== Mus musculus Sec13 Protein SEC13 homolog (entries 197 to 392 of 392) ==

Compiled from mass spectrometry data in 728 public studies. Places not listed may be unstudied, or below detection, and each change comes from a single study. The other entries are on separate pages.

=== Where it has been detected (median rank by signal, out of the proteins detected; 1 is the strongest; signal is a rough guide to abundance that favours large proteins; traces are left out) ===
- bone marrow inflammatory monocytes | #1800 of 6700 (1 study)
- glomeruli | #2200 of 9700 (1 study)
- circle of Willis | #1400 of 4000 (1 study)
- primary hepatocytes | #1600 of 4900 (2 studies, 1400 to 1800)
- gonadal white adipocytes | #2000 of 7600 (1 study)
- colonic mucus | #880 of 1500 (1 study)
- blood basophils | #1400 of 3700 (1 study)
- neural retina | #1800 of 6200 (2 studies, 1500 to 2000)
- cerebellum | #1500 of 4500 (10 studies, middle half 1300 to 2200)
- immortalized bone marrow-derived macrophages | #1500 of 4400 (5 studies, 1100 to 2300)
- sperm | #1500 of 4200 (3 studies, 950 to 1800)
- frontal cortex | #1700 of 5400 (2 studies, 1300 to 2100)
- splenic CD4+ T cells | #950 of 1700 (1 study)
- spleen B cells | #1800 of 5900 (2 studies, 1400 to 2200)
- naive CD4+ T cells | #1400 of 3800 (3 studies, 970 to 2200)
- brown adipose tissue | #1600 of 4700 (7 studies, 1500 to 2300)
- hypothalamus | #1800 of 6200 (6 studies, 1000 to 3600)
- suprachiasmatic nucleus | #910 of 1500 (1 study)
- retina | #1400 of 3800 (10 studies, middle half 990 to 1600)
- muscle | #1400 of 3500 (2 studies, 1200 to 1600)
- muscle stem cells | #1800 of 5900 (2 studies, 1100 to 2500)
- aortic arch | #1000 of 1900 (2 studies, 860 to 1200)
- cortical GFP-negative cells | #1500 of 3900 (2 studies, 920 to 2100)
- right atrium | #1800 of 5500 (2 studies, 1700 to 1900)
- pluripotent stem cells | #2000 of 7000 (1 study)
- lung | #1700 of 5000 (21 studies, middle half 1300 to 2000)
- hippocampal neurons | #2000 of 7300 (2 studies, 1700 to 2400)
- heart left ventricle | #1600 of 4200 (5 studies, 700 to 3000)
- bone marrow monocytes | #1500 of 4100 (1 study)
- neuroblastoma tumor | #2200 of 8200 (2 studies, 1900 to 2400)
- oocytes and preimplantation embryos | #1200 of 2600 (1 study)
- cerebral cortex | #2000 of 6500 (10 studies, middle half 1500 to 2200)
- peripheral nerve | #1300 of 2900 (1 study)
- caudate putamen | #940 of 1500 (1 study)
- rectus femoris muscle | #1300 of 2700 (1 study)
- RAW264.7 cells (Mus musculus with Streptococcus suis) | #1300 of 2800 (1 study)
- nucleus accumbens | #1500 of 3400 (2 studies, 990 to 1900)
- bone marrow neutrophils | #1600 of 4000 (3 studies, 700 to 1600)
- left atrium | #1800 of 5300 (2 studies, 1700 to 1900)
- forebrain excitatory neurons | #1700 of 4700 (1 study)
- Hoxb8-derived neutrophils | #1600 of 3900 (1 study)
- back skin dermis | #1100 of 1900 (1 study)
- small intestine epithelium | #1700 of 4200 (2 studies, 1300 to 2100)
- RIL-175 cells | #1100 of 1900 (1 study)
- cortex | #1700 of 4200 (3 studies, 1600 to 2600)
- prefrontal cortex | #2000 of 5600 (4 studies, 1400 to 2500)
- glomerulus | #1700 of 4200 (5 studies, 1100 to 3000)
- EpH4 cells | #1100 of 1800 (1 study)
- dentate gyrus granule cell layer | #1600 of 3700 (1 study)
- macrophages | #2000 of 5500 (2 studies, 1500 to 2400)
- activated splenocytes | #1900 of 5000 (1 study)
- synovial fluid | #1200 of 2000 (1 study)
- Th2 cells | #2300 of 7200 (2 studies, 2100 to 2400)
- bone marrow | #2100 of 6200 (3 studies, 1500 to 3300)
- kidney tubules | #2100 of 6100 (2 studies, 1900 to 2300)
- spinal cord | #1600 of 3400 (4 studies, 940 to 2300)
- hippocampal CA pyramidal cell layer | #1700 of 3800 (1 study)
- alveolar type 2 cells | #1700 of 3700 (1 study)
- hippocampus | #1900 of 4700 (34 studies, middle half 1400 to 2100)
- ear dermis | #1200 of 2000 (1 study)
- gastrocnemius muscle | #1800 of 4100 (3 studies, 1500 to 2000)
- mesangial cells | #1600 of 3500 (1 study)
- lung tumor | #2000 of 5000 (2 studies, 1900 to 2000)
- heart | #1800 of 4000 (26 studies, middle half 1400 to 1900)
- brain | #2000 of 5000 (38 studies, middle half 1500 to 2200)
- right ventricle | #1900 of 4800 (4 studies, 1400 to 2400)
- Pfa1 embryonic fibroblasts | #1200 of 1900 (1 study)
- striatum | #2200 of 6100 (6 studies, 1300 to 3400)
- MEF cells | #2000 of 5100 (1 study)
- cortical cultures (Mus musculus with Human alphaherpesvirus 1) | #1800 of 4100 (1 study)
- Y1 cells | #1700 of 3400 (1 study)
- soleus muscle | #2000 of 4800 (5 studies, 1200 to 3300)
- forebrain | #2600 of 7600 (1 study)
- cortical cultures | #1900 of 4200 (1 study)
- hepatocytes | #1900 of 3900 (5 studies, 520 to 2000)
- cultured hippocampal neurons | #2000 of 4400 (1 study)
- olfactory bulb | #1800 of 3600 (3 studies, 1300 to 2200)
- quadriceps muscle | #1700 of 3100 (3 studies, 1400 to 2400)
- LM3 cells | #2300 of 5800 (1 study)
- adipose tissue | #2500 of 6500 (1 study)
- brainstem | #2200 of 5000 (2 studies, 2100 to 2300)
- skeletal muscle | #1900 of 3800 (7 studies, 1400 to 2400)
- forepaw | #1800 of 3500 (1 study)
- saliva | #1600 of 2700 (1 study)
- superior mesenteric artery | #1500 of 2400 (1 study)
- back skin | #1900 of 3600 (1 study)
- activated T cells | #1500 of 2300 (1 study)
- KPK cells | #1900 of 3700 (1 study)
- cardiac endothelial cells | #1500 of 2100 (1 study)
- cerebrospinal fluid | #1700 of 2800 (1 study)
- cortical neurons (Mus musculus with West Nile virus) | #2200 of 4800 (1 study)
- left ventricle | #2300 of 4800 (5 studies, 1400 to 2600)
- tibialis anterior muscle | #1800 of 3000 (1 study)
- ventral tegmental area | #1900 of 3200 (1 study)
- spinal cord stem cell cultures | #2300 of 4900 (1 study)
- immortalized macrophages | #2300 of 4900 (1 study)
- heart infarct border zone | #1800 of 2900 (1 study)
- cardiomyocytes | #2600 of 5800 (2 studies, 2300 to 2900)
- KP-1 cells | #2100 of 3600 (1 study)
- Purkinje cells | #1800 of 2600 (1 study)
- colon (Mus musculus with Citrobacter rodentium) | #2500 of 4700 (1 study)
- mixed forebrain culture | #2100 of 3300 (1 study)
- Th17 cells | #2500 of 4600 (2 studies, 1100 to 3900)
- calvaria | #2800 of 4600 (1 study)
- mast cells | #3400 of 6600 (1 study)
- alveolar macrophages | #2700 of 4000 (1 study)
- pelvis | #3500 of 6100 (1 study)
- CGR8 cells | #3500 of 6000 (1 study)
- MH22a cells | #3500 of 6300 (1 study)
- femur | #3700 of 6200 (1 study)
- forearm bone | #3900 of 6400 (1 study)
- blood myeloid cells | #4000 of 6000 (1 study)

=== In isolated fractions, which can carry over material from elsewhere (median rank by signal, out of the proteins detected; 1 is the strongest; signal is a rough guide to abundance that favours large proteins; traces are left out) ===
- C2C12 cells, nucleus | #540 of 5800 (1 study)
- Engelbreth-Holm-Swarm sarcoma, extracellular matrix | #290 of 1600 (1 study)
- C2C12 cells, cytoplasm | #650 of 6900 (1 study)
- primary myoblasts, cytoplasm | #490 of 3800 (1 study)
- brain microvessels, microvascular fragments | #860 of 9100 (1 study)
- liver, extracellular vesicles | #340 of 1400 (1 study)
- liver, nuclear extract | #760 of 6500 (1 study)
- tail tendon, soluble fraction | #490 of 2600 (1 study)
- embryonic fibroblasts, membranes | #590 of 3700 (1 study)
- dental epithelium, nucleus | #450 of 2000 (1 study)
- embryonic stem cells, nucleus | #900 of 6700 (1 study)
- liver, extracellular matrix | #590 of 2800 (1 study)
- brain, pericentric heterochromatin | #590 of 2800 (1 study)
- embryonic fibroblasts, cytoplasm | #520 of 2000 (1 study)
- kidney, nuclear extract | #990 of 7200 (1 study)
- primary hepatocytes, culture medium | #630 of 2900 (1 study)
- lung, nuclear extract | #1000 of 7400 (1 study)
- brain endothelial cells, extracellular vesicles | #870 of 4900 (1 study)
- hippocampus, cytosol | #1100 of 7800 (1 study)
- cerebral cortex, cytosol | #1100 of 8200 (1 study)
- cortical neuron soma, soma | #960 of 5800 (1 study)
- mesothelial cells, membranes | #990 of 6000 (1 study)
- pluripotent stem cells, chromatin | #970 of 5600 (1 study)
- small intestinal epithelial cells, cytosol | #920 of 4900 (1 study)
- liver, nucleus | #740 of 2800 (1 study)
- small intestinal epithelial cells, membranes | #1100 of 6400 (1 study)
- embryonic stem cells, nuclear extract | #880 of 3800 (1 study)
- bone marrow, cytoplasm | #1200 of 7300 (1 study)
- liver, cytoplasm | #1200 of 6600 (1 study)
- mesothelial cells, cytosol | #960 of 4200 (1 study)
- brain, nucleus | #820 of 3100 (1 study)
- embryonic stem cells, chromatin | #1200 of 6100 (2 studies, 720 to 1700)
- liver, membranes | #980 of 3500 (1 study)
- embryonic stem cells, cytosol | #970 of 3300 (1 study)
- MH-S cells, extracellular vesicles | #1100 of 4300 (1 study)
- hippocampus, synaptosomes | #1300 of 5600 (2 studies, 390 to 2200)
- heart left ventricle, soluble fraction | #1100 of 3800 (1 study)
- bone marrow, membranes | #1800 of 8500 (1 study)
- stem cells, chromatin | #1200 of 4300 (1 study)
- cortical neuron neurites, neurites | #1300 of 4500 (1 study)
- gonadal white adipocytes, culture medium | #1700 of 6900 (1 study)
- cerebral cortex, synaptosomes | #2200 of 8100 (1 study)

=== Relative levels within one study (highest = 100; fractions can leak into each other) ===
- right atrium 100, left atrium 90, left ventricle 48, right ventricle 45
- liver 100, kidney 51, brain 38
- thymus 100, spleen 82, kidney 61, lung 47
- liver 100, kidney 69, brain 47
- liver 100, small intestine 100, skeletal muscle 92, kidney 92, down to brain 47
- fractions of 4T1 cells: large extracellular vesicles 100, 2800 g pellet 100, small extracellular vesicles 84, blebbisomes 63, down to motile vesicles 14

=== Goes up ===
- aorta segments of adult male Ldlr-/- mice | angiotensin II infusion vs saline | 1.6-fold (n=48)
- heart tissue of mice | heterozygous Chchd10 mutant knock-in vs wild type | 1.4-fold (n=4)
- heart of young mice | cardiac-specific Cox10 knockout vs wild type | 1.3-fold (n=5)
- immortalized bone-marrow-derived macrophages from mice | Pam3CSK4 (100 ng/mL, 6 h) vs untreated | 2-fold (n=3)
- inguinal white adipose tissue of adult male C57BL/6J mice | high-fat diet-induced obesity vs chow-fed control | 1.7-fold (n=5)
- mini-gut organoids grown from mouse Lgr5+ intestinal stem cells in Matrigel | differentiated enterocyte-like state (Wnt inhibition with IWP-2) vs crypt-like state (Wnt stimulation with CHIR99021) | 1.6-fold (n=3)
- mini-gut organoids grown in Matrigel from mouse Lgr5+ intestinal stem cells | differentiated (Wnt inhibition, IWP-2) vs crypt-like (Wnt stimulation, CHIR99021) | 1.6-fold (n=3)
- cultured primary mouse mast cells | IL-4 and IL-33 vs untreated | 1.5-fold (n=4)
- cultured primary mouse mast cells | IgE, IL-4 and IL-33 vs untreated | 2-fold (n=4)
- sorted blood reticulocytes of mice | Ube2h conditional knockout (Vav1-Cre) vs wild type | 1.4-fold (n=3)
- sorted blood reticulocytes of mice | Maea conditional knockout (Vav1-Cre) vs wild type | 1.7-fold (n=2)
- soleus muscle of adult male C57BL/6J mice | hypergravity (3 g) vs normal gravity (1 g) | 1.7-fold (n=5)

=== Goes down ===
- brain of adult male C57BL/6 mice | repetitive mild closed head injury with vehicle vs naive uninjured | 1.6-fold (n=4)
- matrix vesicles isolated from extracellular matrix of MC3T3-E1 mouse osteoblast cultures | day 21 vs day 7 of osteogenic differentiation | 1.8-fold (n=3)
- oocyte-like cells (mini-oocytes) induced in culture from mouse embryonic stem cells vs fully grown oocytes collected from ovaries of mice | 4F mini-oocytes (day 21) vs in vivo fully grown oocytes | 2.3-fold (n=3)
- oocyte-like cells (mini-oocytes) induced in culture from mouse embryonic stem cells vs fully grown oocytes collected from ovaries of mice | 8F mini-oocytes (day 21) vs in vivo fully grown oocytes | 1.8-fold (n=3)
- sorted male germ cells from mouse testis | early diplotene vs late pachytene spermatocytes | 1.5-fold (n=3)

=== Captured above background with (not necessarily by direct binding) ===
- anti-GR ChIP pull-downs from mouse embryonic fibroblasts | anti-GR pull-down vs IgG pull-down, in wild-type cells | quantified only in wild-type GR (n=3)
- phagosome lumen proximity-labeling pull-downs from immortalized mouse bone marrow-derived macrophages | HRP-coated E. coli phagosome labeling vs unlabeled E. coli control | quantified only in HRP E. coli (n=3)

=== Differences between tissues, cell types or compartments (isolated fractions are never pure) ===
- extracellular vesicles from mouse 4T1 breast cancer cells | MoVes vs small EVs | 5.4-fold lower (n=3)
- extracellular vesicles from mouse 4T1 breast cancer cells | MoVes vs large EVs | 8.4-fold lower (n=3)
- Mus musculus | brain capillary fraction vs whole brain lysate | 2.1-fold higher (n=4)
- Mus musculus nucleus | oligodendrocyte nuclei vs neuronal nuclei | 3.9-fold higher (n=4)
- Mus musculus | kidney vs brain | 1.4-fold higher (n=2)
- Mus musculus nuclear extract | kidney vs liver, ZT7 | 1.6-fold lower (n=3)
- heart tissue of mice | left atrium vs left ventricle | 1.9-fold higher (n=3)
- Mus musculus | liver vs brain | 2.6-fold higher (n=2)
- Mus musculus | liver vs brain | 2.1-fold higher (n=2)
- Mus musculus | lung vs kidney | 1.5-fold lower (n=3)
- Mus musculus nuclear extract | lung vs liver, ZT10 | 1.7-fold lower (n=3)
- heart tissue of mice | right atrium vs right ventricle | 2.1-fold higher (n=3)
- Mus musculus T-cell blasts | TIS vs parental cell lysate | 3.1-fold lower (n=3)
- Mus musculus T-cell blasts | exosomes vs parental cell lysate | 3.6-fold lower (n=3)
- Mus musculus T-cell blasts | TIS vs parental cell lysate | 2.6-fold lower (n=3)
- Mus musculus T-cell blasts | exosomes vs parental cell lysate | 1.9-fold lower (n=3)

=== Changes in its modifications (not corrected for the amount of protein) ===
- S309 phosphorylation (Q9D1M0): mouse embryonic stem cells (E14TG2a) differentiated towards epiblast-like cells | 72 h of epiblast-like cell induction vs untreated | 4.7-fold higher (n=4)